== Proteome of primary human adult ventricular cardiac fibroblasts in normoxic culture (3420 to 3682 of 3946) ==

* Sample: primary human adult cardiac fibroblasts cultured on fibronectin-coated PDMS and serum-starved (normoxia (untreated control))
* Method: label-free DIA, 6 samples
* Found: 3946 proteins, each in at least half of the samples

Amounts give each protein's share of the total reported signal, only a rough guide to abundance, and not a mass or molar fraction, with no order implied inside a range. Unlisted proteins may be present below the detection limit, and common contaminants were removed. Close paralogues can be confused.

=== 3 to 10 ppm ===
* AAR2
* ABAT
* ABLIM1
* ACBD6
* ACOT13
* ACOX2
* ACVR1
* ADARB1
* ADGRL2
* AGL
* AKAP8
* AKAP8L
* AKTIP
* ALG1
* ANKRD44
* APBB2
* ARAP1
* ARHGAP10
* ARMC1
* ARMC6
* ARMH3
* ARR3
* ASMTL
* ASPSCR1
* ATG16L1
* ATG5
* ATP13A1
* ATP5F1D
* AUP1
* AVEN
* BAG5
* BCAS2
* BCL10
* BET1
* BICC1
* BRI3BP
* BSCL2
* BTN2A1
* CAMLG
* CASK
* CD14
* CD2BP2
* CD58
* CD99L2
* CDC123
* CDK16
* CDK17
* CDKN1A
* CENPV
* CHAMP1
* CLIP2
* CLPB
* CNOT3
* CNOT7
* CNPY3
* COMMD9
* COPS7B
* CSNK1G2/CSNK1G3
* CTHRC1
* CTPS2
* CTSF
* CWC27
* DAB2IP
* DAGLB
* DCPS
* DCUN1D3
* DDX27
* DDX50
* DECR2
* DHRS1
* DNAJB2
* DNAJB6
* DNAJC16
* DNAJC25
* DR1
* DTX3L
* DVL3
* DYNLL2
* DYSF
* EGLN1
* EHBP1
* EIF1AD
* EML3
* ERF
* ERI3
* EXT2
* FAM8A1
* FAT1
* FBXO7
* FHOD1
* FMNL3
* FMR1
* FNBP1L
* FRMD4A
* FTSJ3
* FZD2
* GAB1
* GABARAPL2
* GALE
* GALNT10
* GAS6
* GATAD2B
* GGA1
* GOLGA5
* GOLPH3L
* GPD1L
* GRIPAP1
* GRK5
* HGH1
* HSD17B7
* HSPB2
* IKBKB
* IL1RAPL1
* INPP4B
* IPO4
* ITPK1
* KANK1
* KCMF1
* KCNE4
* KIF1B
* KIF3B
* LAMA5
* LAMTOR2
* LARP4
* LEMD3
* LPXN
* LRCH4
* LRSAM1
* LSM14A
* LUC7L3
* MFSD10
* MMS19
* MOV10
* MPC2
* MRI1
* MRPL50
* MRPS15
* MRPS5
* NACC1
* NADSYN1
* NAT10
* NAT14
* NCBP3
* NDUFA2
* NDUFA5
* NEDD4
* NFIX
* NMD3
* NT5DC3
* NUFIP2
* NUMA1
* NUP133
* NUP153
* NUP50
* NUP85
* OPA3
* OSBPL1A
* OSCP1
* P4HTM
* PDE1C
* PEAR1
* PKP1
* PLCB4
* PLCD3
* PLEKHF1
* PLS1
* POLR1D
* POLR2B
* PPIP5K2
* PPOX
* PPP2R2D
* PUM1
* PUM3
* PUS1
* QPRT
* RABEP1
* RAF1
* RBM12
* RBM15
* RBM22
* RBM26
* RHBDF1
* RHOJ
* RHOT2
* RIN1
* RNASE7
* RND3
* RPAP3
* RRP12
* SAP30BP
* SARS2
* SELENOM
* SESN2
* SH3D19
* SH3PXD2A
* SIPA1L1
* SLC1A1
* SLC20A2
* SLC27A1
* SLC35E1
* SLC38A10
* SLC39A7
* SLC49A4
* SLC7A11
* SMG9
* SPATS2
* SPECC1
* SRA1
* SRRM1
* SSH1
* STARD7
* STK4/STK3
* STRN4
* STS
* STX16
* STX2
* STX8
* SUPT5H
* SUPT6H
* SYNC
* SYNM
* TAB1
* TACC2
* TAP2
* TBC1D5
* TBC1D9B
* TBRG4
* TCF25
* TCOF1
* TFCP2
* TIMM13
* TIMMDC1
* TK2
* TMED8
* TMEM87A
* TMOD1
* TMOD2
* TMPPE
* TRIM56
* TRIM58
* TRMT112
* TSR1
* TTC9C
* TVP23B
* UBASH3B
* UBE2B
* UBE2J1
* UBE2O
* UBTD1
* UQCC1
* UTP4
* VAMP4
* VANGL1
* VPS11
* VPS18
* VPS41
* VPS51
* WASHC5
* WDR11
* ZC3H14
* ZC3H7A
* ZDHHC5
* ZG16B